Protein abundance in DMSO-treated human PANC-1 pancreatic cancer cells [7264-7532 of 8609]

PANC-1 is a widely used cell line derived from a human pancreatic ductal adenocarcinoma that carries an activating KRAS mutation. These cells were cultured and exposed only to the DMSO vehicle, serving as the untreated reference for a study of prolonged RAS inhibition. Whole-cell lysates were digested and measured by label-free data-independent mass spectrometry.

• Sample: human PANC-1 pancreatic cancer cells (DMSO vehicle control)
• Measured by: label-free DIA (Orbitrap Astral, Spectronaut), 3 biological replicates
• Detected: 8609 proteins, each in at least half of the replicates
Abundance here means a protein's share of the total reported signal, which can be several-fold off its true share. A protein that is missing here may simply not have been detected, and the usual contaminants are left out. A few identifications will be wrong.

• CCDC102A (Coiled-coil domain-containing protein 102A) [Q96A19]; 4.4 ppm
• INO80C (INO80 complex subunit C) [Q6PI98]; 4.4 ppm
• RAP1GAP2 (Rap1 GTPase-activating protein 2) [Q684P5]; 4.4 ppm
• BRWD3 (Bromodomain and WD repeat-containing protein 3) [Q6RI45]; 4.4 ppm
• ICE1 (Little elongation complex subunit 1) [Q9Y2F5]; 4.4 ppm
• PPM1L (Protein phosphatase 1L) [Q5SGD2]; 4.4 ppm
• SMPD1 (Sphingomyelin phosphodiesterase) [P17405]; 4.4 ppm
• MEX3A (RNA-binding protein MEX3A) [A1L020]; 4.4 ppm
• GPAM (Glycerol-3-phosphate acyltransferase 1, mitochondrial) [Q9HCL2]; 4.4 ppm
• SETMAR (Histone-lysine N-methyltransferase SETMAR) [Q53H47]; 4.4 ppm
• PAM (Peptidyl-glycine alpha-amidating monooxygenase) [P19021]; 4.4 ppm
• SUGCT (Succinyl-CoA:glutarate CoA-transferase) [Q9HAC7]; 4.4 ppm
• LENG9 (Leukocyte receptor cluster member 9) [Q96B70]; 4.4 ppm
• STK16 (Serine/threonine-protein kinase 16) [O75716]; 4.4 ppm
• STX2 (Syntaxin-2) [P32856]; 4.3 ppm
• RAPGEF1 (Rap guanine nucleotide exchange factor 1) [Q13905]; 4.3 ppm
• ASNSD1 (Asparagine synthetase domain-containing protein 1) [Q9NWL6]; 4.3 ppm
• TSHZ3 (Teashirt homolog 3) [Q63HK5]; 4.3 ppm
• FBXW4 (F-box/WD repeat-containing protein 4) [P57775]; 4.3 ppm
• CRLS1 (Cardiolipin synthase (CMP-forming)) [Q9UJA2]; 4.3 ppm
• LRRC8A (Volume-regulated anion channel subunit LRRC8A) [Q8IWT6]; 4.3 ppm
• TBC1D4 (TBC1 domain family member 4) [O60343]; 4.3 ppm
• DPYSL4 (Dihydropyrimidinase-related protein 4) [O14531]; 4.3 ppm
• OGFRL1 (Opioid growth factor receptor-like protein 1) [Q5TC84]; 4.3 ppm
• MAN2B2 (Epididymis-specific alpha-mannosidase) [Q9Y2E5]; 4.3 ppm
• CAMKK1 (Calcium/calmodulin-dependent protein kinase kinase 1) [Q8N5S9]; 4.3 ppm
• XYLT2 (Xylosyltransferase 2) [Q9H1B5]; 4.3 ppm
• CNTNAP3 (Contactin-associated protein-like 3) [Q9BZ76]; 4.3 ppm
• PLPP3 (Phospholipid phosphatase 3) [O14495]; 4.3 ppm
• EPHB3 (Ephrin type-B receptor 3) [P54753]; 4.3 ppm
• TRAF3IP1 (TRAF3-interacting protein 1) [Q8TDR0]; 4.3 ppm
• CENPU (Centromere protein U) [Q71F23]; 4.3 ppm
• SERINC5 (Serine incorporator 5) [Q86VE9]; 4.3 ppm
• CEP170B (Centrosomal protein of 170 kDa protein B) [Q9Y4F5]; 4.3 ppm
• DNAJC25 (DnaJ homolog subfamily C member 25) [Q9H1X3]; 4.3 ppm
• ATG4C (Cysteine protease ATG4C) [Q96DT6]; 4.3 ppm
• CARD8 (Caspase recruitment domain-containing protein 8) [Q9Y2G2]; 4.3 ppm
• PATZ1 (POZ-, AT hook-, and zinc finger-containing protein 1) [Q9HBE1]; 4.3 ppm
• SNX21 (Sorting nexin-21) [Q969T3]; 4.3 ppm
• MAPK6 (Mitogen-activated protein kinase 6) [Q16659]; 4.3 ppm
• SLFN5 (Schlafen family member 5) [Q08AF3]; 4.3 ppm, found in 2 of 3
• MVB12B (Multivesicular body subunit 12B) [Q9H7P6]; 4.3 ppm
• PLGRKT (Plasminogen receptor (KT)) [Q9HBL7]; 4.3 ppm
• TMEM248 (Transmembrane protein 248) [Q9NWD8]; 4.3 ppm
• GGNBP2 (Gametogenetin-binding protein 2) [Q9H3C7]; 4.3 ppm
• PYURF (Protein preY, mitochondrial) [Q96I23]; 4.3 ppm
• PLIN4 (Perilipin-4) [Q96Q06]; 4.3 ppm
• NR2C1 (Nuclear receptor subfamily 2 group C member 1) [P13056]; 4.3 ppm
• TMEM186 (Transmembrane protein 186) [Q96B77]; 4.2 ppm
• LTBP1 (Latent-transforming growth factor beta-binding protein 1) [Q14766]; 4.2 ppm
• PPP1R13B (Apoptosis-stimulating of p53 protein 1) [Q96KQ4]; 4.2 ppm
• WDR45 (WD repeat domain phosphoinositide-interacting protein 4) [Q9Y484]; 4.2 ppm
• COQ8A (Atypical kinase COQ8A, mitochondrial) [Q8NI60]; 4.2 ppm
• SUOX (Sulfite oxidase, mitochondrial) [P51687]; 4.2 ppm
• NDEL1 (Nuclear distribution protein nudE-like 1) [Q9GZM8]; 4.2 ppm
• PIGX (GPI alpha-1,4-mannosyltransferase I, stabilizing subunit) [Q8TBF5]; 4.2 ppm
• CABIN1 (Calcineurin-binding protein cabin-1) [Q9Y6J0]; 4.2 ppm
• ADM (Pro-adrenomedullin) [P35318]; 4.2 ppm
• ALK (ALK tyrosine kinase receptor) [Q9UM73]; 4.2 ppm
• FEM1C (Protein fem-1 homolog C) [Q96JP0]; 4.2 ppm
• ZBTB7B (Zinc finger and BTB domain-containing protein 7B) [O15156]; 4.2 ppm
• MTX3 (Metaxin-3) [Q5HYI7]; 4.2 ppm
• FUT4 (Alpha-(1,3)-fucosyltransferase 4) [P22083]; 4.2 ppm
• CTHRC1 (Collagen triple helix repeat-containing protein 1) [Q96CG8]; 4.2 ppm
• CCHCR1 (Coiled-coil alpha-helical rod protein 1) [Q8TD31]; 4.2 ppm
• PPP1R1B (Protein phosphatase 1 regulatory subunit 1B) [Q9UD71]; 4.2 ppm
• SLC11A2 (Natural resistance-associated macrophage protein 2) [P49281]; 4.2 ppm
• PBRM1 (Protein polybromo-1) [Q86U86]; 4.2 ppm
• ESRRA (Steroid hormone receptor ERR1) [P11474]; 4.2 ppm
• FBXO5 (F-box only protein 5) [Q9UKT4]; 4.2 ppm
• SUCO (SUN domain-containing ossification factor) [Q9UBS9]; 4.2 ppm
• CLGN (Calmegin) [O14967]; 4.2 ppm
• SELENON (Selenoprotein N) [Q9NZV5]; 4.2 ppm
• TXNDC11 (Thioredoxin domain-containing protein 11) [Q6PKC3]; 4.2 ppm
• LRP1 (Prolow-density lipoprotein receptor-related protein 1) [Q07954]; 4.2 ppm
• PACC1 (Proton-activated chloride channel) [Q9H813]; 4.2 ppm
• CHPF (Chondroitin sulfate synthase 2) [Q8IZ52]; 4.2 ppm
• GAS2L3 (GAS2-like protein 3) [Q86XJ1]; 4.2 ppm
• XPA (DNA repair protein complementing XP-A cells) [P23025]; 4.2 ppm
• RGN (Regucalcin) [Q15493]; 4.2 ppm
• AP1AR (AP-1 complex-associated regulatory protein) [Q63HQ0]; 4.2 ppm
• RAB27B (Ras-related protein Rab-27B) [O00194]; 4.2 ppm
• TMBIM1 (Protein lifeguard 3) [Q969X1]; 4.2 ppm
• CYTH2 (Cytohesin-2) [Q99418]; 4.2 ppm
• SPRY2 (Protein sprouty homolog 2) [O43597]; 4.2 ppm
• PRKCZ (Protein kinase C zeta type) [Q05513]; 4.1 ppm
• BBS2 (BBSome complex member BBS2) [Q9BXC9]; 4.1 ppm
• CDK18 (Cyclin-dependent kinase 18) [Q07002]; 4.1 ppm
• PDK1 ([Pyruvate dehydrogenase (acetyl-transferring)] kinase isozyme 1, mitochondrial) [Q15118]; 4.1 ppm
• SLCO3A1 (Solute carrier organic anion transporter family member 3A1) [Q9UIG8]; 4.1 ppm
• BTBD10 (BTB/POZ domain-containing protein 10) [Q9BSF8]; 4.1 ppm
• ERBB2 (Receptor tyrosine-protein kinase erbB-2) [P04626]; 4.1 ppm
• SPRY1 (Protein sprouty homolog 1) [O43609]; 4.1 ppm
• DNAJB9 (DnaJ homolog subfamily B member 9) [Q9UBS3]; 4.1 ppm
• MSX2 (Homeobox protein MSX-2) [P35548]; 4.1 ppm
• SNX16 (Sorting nexin-16) [P57768]; 4.1 ppm
• ETV6 (Transcription factor ETV6) [P41212]; 4.1 ppm
• ODC1 (Ornithine decarboxylase) [P11926]; 4.1 ppm
• PLEKHA3 (Pleckstrin homology domain-containing family A member 3) [Q9HB20]; 4.1 ppm
• TNK2 (Activated CDC42 kinase 1) [Q07912]; 4.1 ppm
• ALDH1L2 (Mitochondrial 10-formyltetrahydrofolate dehydrogenase) [Q3SY69]; 4.1 ppm
• ZHX3 (Zinc fingers and homeoboxes protein 3) [Q9H4I2]; 4.1 ppm
• GPR180 (Integral membrane protein GPR180) [Q86V85]; 4.1 ppm
• GDE1 (Glycerophosphodiester phosphodiesterase 1) [Q9NZC3]; 4.1 ppm
• CBARP (Voltage-dependent calcium channel beta subunit-associated regulatory protein) [Q8N350]; 4.1 ppm
• ZNF691 (Zinc finger protein 691) [Q5VV52]; 4.1 ppm
• LRRTM4 (Leucine-rich repeat transmembrane neuronal protein 4) [Q86VH4]; 4.1 ppm, found in 2 of 3
• ZNF280D (Zinc finger protein 280D) [Q6N043]; 4.1 ppm
• CNOT6 (CCR4-NOT transcription complex subunit 6) [Q9ULM6]; 4.1 ppm
• CDS1 (Phosphatidate cytidylyltransferase 1) [Q92903]; 4.1 ppm
• ZNF146 (Zinc finger protein OZF) [Q15072]; 4.1 ppm
• SUPT3H (Transcription initiation protein SPT3 homolog) [O75486]; 4.1 ppm
• MT1A (Metallothionein-1A) [P04731]; 4.1 ppm
• SLC9A6 (Sodium/hydrogen exchanger 6) [Q92581]; 4.1 ppm
• PIAS4 (E3 SUMO-protein ligase PIAS4) [Q8N2W9]; 4.1 ppm
• LMO4 (LIM domain transcription factor LMO4) [P61968]; 4.1 ppm
• KDM4B (Lysine-specific demethylase 4B) [O94953]; 4.1 ppm
• IFT172 (Intraflagellar transport protein 172 homolog) [Q9UG01]; 4.1 ppm
• RMDN2 (Regulator of microtubule dynamics protein 2) [Q96LZ7]; 4.1 ppm
• MAP2K5 (Dual specificity mitogen-activated protein kinase kinase 5) [Q13163]; 4 ppm
• PSMB8 (Proteasome subunit beta type-8) [P28062]; 4 ppm
• EPM2A (Laforin) [O95278]; 4 ppm
• ENGASE (Cytosolic endo-beta-N-acetylglucosaminidase) [Q8NFI3]; 4 ppm
• CEP89 (Centrosomal protein of 89 kDa) [Q96ST8]; 4 ppm
• GFOD2 (Glucose-fructose oxidoreductase domain-containing protein 2) [Q3B7J2]; 4 ppm
• HNMT (Histamine N-methyltransferase) [P50135]; 4 ppm
• KAT2B (Histone acetyltransferase KAT2B) [Q92831]; 4 ppm
• GAS6 (Growth arrest-specific protein 6) [Q14393]; 4 ppm, found in 2 of 3
• UBL3 (Ubiquitin-like protein 3) [O95164]; 4 ppm
• LRP6 (Low-density lipoprotein receptor-related protein 6) [O75581]; 4 ppm
• TIMP3 (Metalloproteinase inhibitor 3) [P35625]; 4 ppm
• FCGRT (IgG receptor FcRn large subunit p51) [P55899]; 4 ppm
• MAPKBP1 (Mitogen-activated protein kinase-binding protein 1) [O60336]; 4 ppm
• MAF1 (Repressor of RNA polymerase III transcription MAF1 homolog) [Q9H063]; 4 ppm
• RBP1 (Retinol-binding protein 1) [P09455]; 4 ppm
• SLC17A5 (Sialin) [Q9NRA2]; 4 ppm
• SASH1 (SAM and SH3 domain-containing protein 1) [O94885]; 4 ppm
• PDSS1 (All trans-polyprenyl-diphosphate synthase PDSS1) [Q5T2R2]; 4 ppm
• ZNF581 (Zinc finger protein 581) [Q9P0T4]; 4 ppm
• NUBPL (Iron-sulfur cluster transfer protein NUBPL) [Q8TB37]; 4 ppm
• STING1 (Stimulator of interferon genes protein) [Q86WV6]; 4 ppm
• ZCCHC10 (Zinc finger CCHC domain-containing protein 10) [Q8TBK6]; 4 ppm
• SLC30A9 (Proton-coupled zinc antiporter SLC30A9, mitochondrial) [Q6PML9]; 4 ppm
• DNAJA4 (DnaJ homolog subfamily A member 4) [Q8WW22]; 4 ppm
• MCUB (Calcium uniporter regulatory subunit MCUb, mitochondrial) [Q9NWR8]; 4 ppm
• NABP1 (SOSS complex subunit B2) [Q96AH0]; 4 ppm
• NCOA1 (Nuclear receptor coactivator 1) [Q15788]; 4 ppm
• IFT80 (Intraflagellar transport protein 80 homolog) [Q9P2H3]; 4 ppm
• FGD6 (FYVE, RhoGEF and PH domain-containing protein 6) [Q6ZV73]; 4 ppm
• CCDC127 (Coiled-coil domain-containing protein 127) [Q96BQ5]; 4 ppm
• PPP2R3C (Serine/threonine-protein phosphatase 2A regulatory subunit B'' subunit gamma) [Q969Q6]; 4 ppm
• TCF7L1 (Transcription factor 7-like 1) [Q9HCS4]; 4 ppm
• BTN2A1 (Butyrophilin subfamily 2 member A1) [Q7KYR7]; 3.9 ppm
• DCBLD2 (Discoidin, CUB and LCCL domain-containing protein 2) [Q96PD2]; 3.9 ppm
• S100PBP (S100P-binding protein) [Q96BU1]; 3.9 ppm
• BRME1 (Break repair meiotic recombinase recruitment factor 1) [Q0VDD7]; 3.9 ppm
• TAF1B (TATA box-binding protein-associated factor RNA polymerase I subunit B) [Q53T94]; 3.9 ppm
• CCDC82 (Coiled-coil domain-containing protein 82) [Q8N4S0]; 3.9 ppm
• MED7 (Mediator of RNA polymerase II transcription subunit 7) [O43513]; 3.9 ppm
• TINF2 (TERF1-interacting nuclear factor 2) [Q9BSI4]; 3.9 ppm
• SLC4A11 (Solute carrier family 4 member 11) [Q8NBS3]; 3.9 ppm
• NIT1 (Deaminated glutathione amidase) [Q86X76]; 3.9 ppm
• SS18L2 (SS18-like protein 2) [Q9UHA2]; 3.9 ppm
• PIAS1 (E3 SUMO-protein ligase PIAS1) [O75925]; 3.9 ppm
• HEATR6 (HEAT repeat-containing protein 6) [Q6AI08]; 3.9 ppm
• FANCL (E3 ubiquitin-protein ligase FANCL) [Q9NW38]; 3.9 ppm
• TBC1D22B (TBC1 domain family member 22B) [Q9NU19]; 3.9 ppm
• TTC39B (Tetratricopeptide repeat protein 39B) [Q5VTQ0]; 3.9 ppm, found in 2 of 3
• SNX29 (Sorting nexin-29) [Q8TEQ0]; 3.9 ppm
• SIX5 (Homeobox protein SIX5) [Q8N196]; 3.9 ppm
• GTPBP8 (GTP-binding protein 8) [Q8N3Z3]; 3.9 ppm
• SDHAF1 (Succinate dehydrogenase assembly factor 1, mitochondrial) [A6NFY7]; 3.9 ppm
• ZC3H10 (Zinc finger CCCH domain-containing protein 10) [Q96K80]; 3.9 ppm
• HYI (Putative hydroxypyruvate isomerase) [Q5T013]; 3.9 ppm
• RNF130 (E3 ubiquitin-protein ligase RNF130) [Q86XS8]; 3.9 ppm
• FBXW9 (F-box/WD repeat-containing protein 9) [Q5XUX1]; 3.9 ppm
• USP54 (Ubiquitin carboxyl-terminal hydrolase 54) [Q70EL1]; 3.9 ppm
• CCDC85B (Coiled-coil domain-containing protein 85B) [Q15834]; 3.9 ppm
• HEXIM2 (Protein HEXIM2) [Q96MH2]; 3.9 ppm
• OSCP1 (Protein OSCP1) [Q8WVF1]; 3.9 ppm
• MSL3 (MSL complex subunit 3) [Q8N5Y2]; 3.9 ppm
• ZKSCAN4 (Zinc finger protein with KRAB and SCAN domains 4) [Q969J2]; 3.9 ppm
• SPOP (Speckle-type POZ protein) [O43791]; 3.9 ppm
• CDCA7 (Cell division cycle-associated protein 7) [Q9BWT1]; 3.9 ppm
• PCGF2 (Polycomb group RING finger protein 2) [P35227]; 3.9 ppm
• CDPF1 (Cysteine-rich DPF motif domain-containing protein 1) [Q6NVV7]; 3.9 ppm
• ADAT2 (tRNA-specific adenosine deaminase 2) [Q7Z6V5]; 3.9 ppm
• MT-ND1 (NADH-ubiquinone oxidoreductase chain 1) [P03886]; 3.9 ppm
• CYLD (Ubiquitin carboxyl-terminal hydrolase CYLD) [Q9NQC7]; 3.9 ppm
• FAM53B (Protein FAM53B) [Q14153]; 3.9 ppm
• FGD4 (FYVE, RhoGEF and PH domain-containing protein 4) [Q96M96]; 3.8 ppm
• RNF115 (E3 ubiquitin-protein ligase RNF115) [Q9Y4L5]; 3.8 ppm
• FOXL2 (Forkhead box protein L2) [P58012]; 3.8 ppm
• LRP8 (Low-density lipoprotein receptor-related protein 8) [Q14114]; 3.8 ppm
• TMEM192 (Transmembrane protein 192) [Q8IY95]; 3.8 ppm
• SIRT6 (NAD-dependent protein deacylase sirtuin-6) [Q8N6T7]; 3.8 ppm
• MISP (Mitotic interactor and substrate of PLK1) [Q8IVT2]; 3.8 ppm
• FEM1A (Protein fem-1 homolog A) [Q9BSK4]; 3.8 ppm
• RNF138 (E3 ubiquitin-protein ligase RNF138) [Q8WVD3]; 3.8 ppm
• MAPKAPK3 (MAP kinase-activated protein kinase 3) [Q16644]; 3.8 ppm
• NAT9 (Alpha/beta-tubulin-N-acetyltransferase 9) [Q9BTE0]; 3.8 ppm
• TMEM50A (Transmembrane protein 50A) [O95807]; 3.8 ppm
• MMP15 (Matrix metalloproteinase-15) [P51511]; 3.8 ppm
• MCL1 (Induced myeloid leukemia cell differentiation protein Mcl-1) [Q07820]; 3.8 ppm
• DUS4L (tRNA-dihydrouridine(20a/20b) synthase [NAD(P)+]-like) [O95620]; 3.8 ppm
• ZNF354A (Zinc finger protein 354A) [O60765]; 3.8 ppm
• SEPTIN3 (Neuronal-specific septin-3) [Q9UH03]; 3.8 ppm
• PCBP4 (Poly(rC)-binding protein 4) [P57723]; 3.8 ppm
• B3GALNT2 (UDP-GalNAc:beta-1,3-N-acetylgalactosaminyltransferase 2) [Q8NCR0]; 3.8 ppm
• ANKRD36C (Ankyrin repeat domain-containing protein 36C) [Q5JPF3]; 3.8 ppm
• KLHL20 (Kelch-like protein 20) [Q9Y2M5]; 3.8 ppm
• ANXA3 (Annexin A3) [P12429]; 3.8 ppm
• KDM5A (Lysine-specific demethylase 5A) [P29375]; 3.8 ppm
• GNAO1 (Guanine nucleotide-binding protein G(o) subunit alpha) [P09471]; 3.8 ppm
• MREG (Melanoregulin) [Q8N565]; 3.8 ppm
• KDM8 (Bifunctional peptidase and arginyl-hydroxylase JMJD5) [Q8N371]; 3.8 ppm
• MTMR10 (Myotubularin-related protein 10) [Q9NXD2]; 3.8 ppm
• FBF1 (Fas-binding factor 1) [Q8TES7]; 3.8 ppm
• REPS2 (RalBP1-associated Eps domain-containing protein 2) [Q8NFH8]; 3.8 ppm
• SELENBP1 (Methanethiol oxidase) [Q13228]; 3.8 ppm
• ARHGDIB (Rho GDP-dissociation inhibitor 2) [P52566]; 3.8 ppm
• DTX2 (Probable E3 ubiquitin-protein ligase DTX2) [Q86UW9]; 3.8 ppm
• BMPR1A (Bone morphogenetic protein receptor type-1A) [P36894]; 3.8 ppm
• SH3PXD2A (SH3 and PX domain-containing protein 2A) [Q5TCZ1]; 3.8 ppm
• WDR20 (WD repeat-containing protein 20) [Q8TBZ3]; 3.8 ppm
• TMPPE (Transmembrane protein with metallophosphoesterase domain) [Q6ZT21]; 3.8 ppm
• AP5B1 (AP-5 complex subunit beta-1) [Q2VPB7]; 3.8 ppm
• FOXJ2 (Forkhead box protein J2) [Q9P0K8]; 3.8 ppm
• CSNK1G1 (Casein kinase I isoform gamma-1) [Q9HCP0]; 3.8 ppm
• NECTIN1 (Nectin-1) [Q15223]; 3.8 ppm
• NACC2 (Nucleus accumbens-associated protein 2) [Q96BF6]; 3.8 ppm
• DTD2 (D-aminoacyl-tRNA deacylase 2) [Q96FN9]; 3.7 ppm
• KCTD21 (BTB/POZ domain-containing protein KCTD21) [Q4G0X4]; 3.7 ppm
• FOXO3 (Forkhead box protein O3) [O43524]; 3.7 ppm
• PXDC1 (PX domain-containing protein 1) [Q5TGL8]; 3.7 ppm
• VGLL4 (Transcription cofactor vestigial-like protein 4) [Q14135]; 3.7 ppm
• VANGL1 (Vang-like protein 1) [Q8TAA9]; 3.7 ppm
• SENP8 (Sentrin-specific protease 8) [Q96LD8]; 3.7 ppm
• HACD1 (Very-long-chain (3R)-3-hydroxyacyl-CoA dehydratase 1) [B0YJ81]; 3.7 ppm
• FZR1 (Fizzy-related protein homolog) [Q9UM11]; 3.7 ppm
• SNX30 (Sorting nexin-30) [Q5VWJ9]; 3.7 ppm
• ARMC7 (Armadillo repeat-containing protein 7) [Q9H6L4]; 3.7 ppm
• TERF1 (Telomeric repeat-binding factor 1) [P54274]; 3.7 ppm
• C2CD3 (C2 domain-containing protein 3) [Q4AC94]; 3.7 ppm
• BBS7 (BBSome complex member BBS7) [Q8IWZ6]; 3.7 ppm
• MUC1 (Mucin-1) [P15941]; 3.7 ppm
• ERCC5 (DNA excision repair protein ERCC-5) [P28715]; 3.7 ppm
• DHRS13 (Dehydrogenase/reductase SDR family member 13) [Q6UX07]; 3.7 ppm
• PCNX3 (Pecanex-like protein 3) [Q9H6A9]; 3.7 ppm
• PPP1R35 (Protein phosphatase 1 regulatory subunit 35) [Q8TAP8]; 3.7 ppm
• SHFL (Shiftless antiviral inhibitor of ribosomal frameshifting protein) [Q9NUL5]; 3.7 ppm
• DISP2 (Protein dispatched homolog 2) [A7MBM2]; 3.7 ppm
• SLC19A2 (Thiamine transporter 1) [O60779]; 3.7 ppm
• NPAT (Protein NPAT) [Q14207]; 3.7 ppm
• FBXW2 (F-box/WD repeat-containing protein 2) [Q9UKT8]; 3.7 ppm
• BEGAIN (Brain-enriched guanylate kinase-associated protein) [Q9BUH8]; 3.7 ppm
• INO80B (INO80 complex subunit B) [Q9C086]; 3.7 ppm
• FBXL19 (F-box/LRR-repeat protein 19) [Q6PCT2]; 3.7 ppm
• DHRSX (Polyprenol dehydrogenase) [Q8N5I4]; 3.7 ppm
• RNF123 (E3 ubiquitin-protein ligase RNF123) [Q5XPI4]; 3.7 ppm
• DOCK4 (Dedicator of cytokinesis protein 4) [Q8N1I0]; 3.7 ppm
• SMARCA4 (SWI/SNF-related matrix-associated actin-dependent regulator of chromatin subfamily A member 4) [P51532]; 3.7 ppm
• MEF2C (Myocyte-specific enhancer factor 2C) [Q06413]; 3.7 ppm
• KBTBD6 (Kelch repeat and BTB domain-containing protein 6) [Q86V97]; 3.7 ppm
• PEDS1 (Plasmanylethanolamine desaturase 1) [A5PLL7]; 3.7 ppm
• RBL1 (Retinoblastoma-like protein 1) [P28749]; 3.6 ppm
• DYNC2LI1 (Cytoplasmic dynein 2 light intermediate chain 1) [Q8TCX1]; 3.6 ppm
• APLP1 (Amyloid beta precursor like protein 1) [P51693]; 3.6 ppm
• CSPP1 (Centrosome and spindle pole-associated protein 1) [Q1MSJ5]; 3.6 ppm